# HECT domain E3 ubiquitin protein ligase 4 (HECTD4), Sus scrofa

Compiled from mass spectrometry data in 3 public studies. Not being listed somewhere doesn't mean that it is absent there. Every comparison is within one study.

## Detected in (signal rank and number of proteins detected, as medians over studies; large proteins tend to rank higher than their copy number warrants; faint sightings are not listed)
caudate nucleus	rank 1400 of 5100 (1 study)
cerebral cortex	rank 1500 of 4600 (1 study)
pancreas	rank 3500 of 6900 (1 study)
pancreatic ductal organoids	rank 5500 of 8300 (1 study)